mutSB, Putative endonuclease MutS2, Bacillus subtilis

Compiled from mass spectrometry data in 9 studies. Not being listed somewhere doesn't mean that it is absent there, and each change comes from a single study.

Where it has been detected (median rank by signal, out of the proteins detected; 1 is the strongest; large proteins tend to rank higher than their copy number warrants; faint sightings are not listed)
- pellicle biofilm  #810 of 2500 (1 study)
- cultured cells  #680 of 1700 (6 studies, 380 to 1200)
- spores  #640 of 1300 (1 study)
- spores and germinating cells  #740 of 1500 (1 study)